rpmB – 50S ribosomal protein L28, Rhizobium favelukesii

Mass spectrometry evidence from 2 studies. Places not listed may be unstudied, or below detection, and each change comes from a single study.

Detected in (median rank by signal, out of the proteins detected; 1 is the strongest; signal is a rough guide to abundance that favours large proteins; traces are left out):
cultured cells; rank 300 of 3300 (1 study)

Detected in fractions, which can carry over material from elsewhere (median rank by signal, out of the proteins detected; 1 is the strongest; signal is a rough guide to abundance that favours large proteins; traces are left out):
cultured cells, membranes; rank 100 of 2800 (1 study)
cultured cells, cytosol; rank 160 of 1800 (1 study)